Lzts3, Leucine zipper putative tumor suppressor 3, Mus musculus [A2AHG0]

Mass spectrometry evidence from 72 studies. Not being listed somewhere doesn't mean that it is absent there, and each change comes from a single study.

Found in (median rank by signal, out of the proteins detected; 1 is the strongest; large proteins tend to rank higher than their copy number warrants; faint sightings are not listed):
- dentate gyrus granule cell layer — #1200 of 3700 (1 study)
- prefrontal cortex — #2100 of 6200 (3 studies, 1800 to 2200)
- cerebral cortex — #2600 of 6700 (8 studies, middle half 2100 to 3100)
- hippocampal CA pyramidal cell layer — #2000 of 3800 (1 study)
- striatum — #2700 of 6100 (6 studies, 1800 to 4100)
- frontal cortex — #2700 of 5400 (2 studies, 2500 to 2900)
- brain — #3100 of 6800 (16 studies, middle half 2600 to 3700)
- hippocampus — #3000 of 5900 (14 studies, middle half 2700 to 3600)
- kidney tubules — #3100 of 6100 (2 studies, 2900 to 3300)
- primary neurons — #3800 of 9200 (1 study)
- kidney — #3100 of 5900 (3 studies, 2700 to 3100)
- liver — #3700 of 7600 (4 studies, 1300 to 6000)
- colon epithelium (Mus musculus with Citrobacter rodentium) — #3500 of 6300 (1 study)
- thalamus — #4300 of 8800 (1 study)
- large intestine — #4900 of 7300 (1 study)
- MIN6 cells — #5500 of 8300 (1 study)
- colon — #6000 of 8800 (1 study)

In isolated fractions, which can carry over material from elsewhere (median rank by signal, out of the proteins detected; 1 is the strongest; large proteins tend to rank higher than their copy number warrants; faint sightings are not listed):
- cerebral cortex, synaptoneurosomes — #1700 of 8600 (1 study)

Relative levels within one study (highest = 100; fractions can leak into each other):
- brain 100, kidney 68, liver 48
- brain 100, kidney 80, large intestine 46, subcutaneous white adipose tissue 37, down to liver 28
- fractions of neural stem cells: cytosol 100, whole 55
- frontal cortex 100, hippocampus 70, olfactory bulb 48, striatum 44, down to tectum 29

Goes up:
- 4 weeks vs 1 week of age — brain of C57BL/6J mice — 1.6× (n=9)
- wild-type C. rodentium-attached cells (6 dpi) vs uninfected — EpCAM+ colonic epithelial cells sorted from distal colon of C57BL/6 mice — 1.4× (n=3)
- CRM12 C. rodentium-attached cells (6 dpi) vs uninfected — EpCAM+ colonic epithelial cells sorted from distal colon of C57BL/6 mice — 1.6× (n=3)
- wild-type Citrobacter rodentium infection vs uninfected — intestinal epithelial cells isolated from the colon of mice — 1.8× (n=2)
- 4 weeks vs 1 week of age — kidney of C57BL/6J mice — 2.6× (n=10)
- NPLC0393 vs no NPLC0393, both with CCl4 — liver of male C57BL/6 mice — 1.5× (n=3)

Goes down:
- NMDA-induced chemical LTD vs untreated — primary cortical neurons cultured from E16.5 C57BL/6 mouse embryos — 1.5× (n=4)
- ischemia-reperfusion injury vs sham, both on control diet — kidney of male mice — 1.5× (n=3)
- ischemia-reperfusion injury vs sham, both on methionine-deprived diet — kidney of male mice — 1.5× (n=3)
- cerulein-induced acute pancreatitis vs sham — pancreas of mice — 1.6× (n=6)
- 24 h 2D culture of primary hepatocytes vs whole liver — primary hepatocytes isolated from liver of adult male C57BL/6NTac mice and 2D-cultured vs liver of adult male C57BL/6NTac mice — 2.4× (n=8)
- zygotene vs leptotene spermatocytes — sorted male germ cells from mouse testis — quantified only in Leptotene (n=3)

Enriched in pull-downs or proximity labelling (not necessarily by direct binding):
- anti-MYT1L pull-down vs IgG control, in wild-type mice — immunoprecipitates from brain hemispheres of newborn (P0) mice — quantified only in WT MYT1L IP (n=3)
- anti-MYT1L pull-down vs IgG control, in heterozygous Myt1l mutant mice — immunoprecipitates from brain hemispheres of newborn (P0) mice — quantified only in HET MYT1L IP (n=3)
- anti-MYT1L pull-down vs IgG control, in homozygous Myt1l mutant mice — immunoprecipitates from brain hemispheres of newborn (P0) mice — quantified only in HOM MYT1L IP (n=3)
- PSD95 turboID vs cytosolic turboID — streptavidin pull-downs of biotinylated proteins from mouse cortical neurons — 3.1× (n=2)
- Homer1 turboID vs cytosolic turboID — streptavidin pull-downs of biotinylated proteins from mouse cortical neurons — 2.4× (n=2)
- PSD95 turboID vs no turboID — streptavidin pull-downs of biotinylated proteins from mouse cortical neurons — 12× (n=2)
- PSD95 BioID pull-down vs luciferase BioID control — BioID streptavidin pull-downs from cultured mouse cortical neurons — 2.2× (n=3)
- PSD95 intrabody-TurboID vs control TurboID, wild-type mice, 1 month — biotinylated proteins captured from hippocampal CA1 pyramidal neurons of mice — 4.6× (n=4)
- PSD95 intrabody-TurboID vs control TurboID, AppNL-G-F mice, 1 month — biotinylated proteins captured from hippocampal CA1 pyramidal neurons of mice — 2.9× (n=4)
- PSD95 intrabody-TurboID vs control TurboID, wild-type mice, 6 months — biotinylated proteins captured from hippocampal CA1 pyramidal neurons of mice — 3.9× (n=4)
- PSD95 intrabody-TurboID vs control TurboID, AppNL-G-F mice, 6 months — biotinylated proteins captured from hippocampal CA1 pyramidal neurons of mice — 4.1× (n=4); this study has 4 more such comparisons
- anti-DDX41 pull-down from wild-type vs IgG control pull-down — anti-DDX41 or IgG immunoprecipitates from mouse retina — quantified only in WT DDX41 IP (n=4)
- PSD-targeted TurboID vs no TurboID — streptavidin pull-downs from somatosensory cortex of Tlx3-Cre mice (layer 5 IT neurons) — quantified only in Tlx3 PSD (n=2)
- PSD-targeted TurboID vs cytoplasmic TurboID — streptavidin pull-downs from somatosensory cortex of Tlx3-Cre mice (layer 5 IT neurons) — 4.3× (n=3)
- PSD-targeted TurboID vs no TurboID — streptavidin pull-downs from somatosensory cortex of Sim1-Cre mice (layer 5 PT neurons) — quantified only in Sim1 PSD (n=2)
- PSD-targeted TurboID vs cytoplasmic TurboID — streptavidin pull-downs from somatosensory cortex of Sim1-Cre mice (layer 5 PT neurons) — 3.5× (n=3)

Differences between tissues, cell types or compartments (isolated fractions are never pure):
- cerebellum vs frontal cortex — Mus musculus — 3.2× lower (n=8)
- kidney vs brain — Mus musculus — 1.5× lower (n=2)
- kidney vs liver, ZT7 — Mus musculus nuclear extract — 1.8× higher (n=3)
- liver vs brain — Mus musculus — 2.1× lower (n=2)
- lung vs liver, ZT7 — Mus musculus nuclear extract — 3.6× higher (n=3)
- lung vs liver, ZT10 — Mus musculus nuclear extract — 4.9× higher (n=3)
- nucleus vs cytosol — mouse neural stem cells — quantified only in cytosol (n=4)

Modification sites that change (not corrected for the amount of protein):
- S524 phosphorylation (A2AHG0): high KCl (56 mM, 5 min) vs low KCl (5.6 mM, 5 min) — cultured hippocampal neurons from mouse embryos (DIV21) — 1.7× higher (n=4)
- T675 phosphorylation (A2AHG0): high KCl (56 mM, 5 min) vs low KCl (5.6 mM, 5 min) — cultured hippocampal neurons from mouse embryos (DIV21) — 1.8× lower (n=4)
- T675 phosphorylation (A2AHG0): long-acting glucagon analogue vs vehicle, chow diet — liver of mice — 2.3× higher (n=4)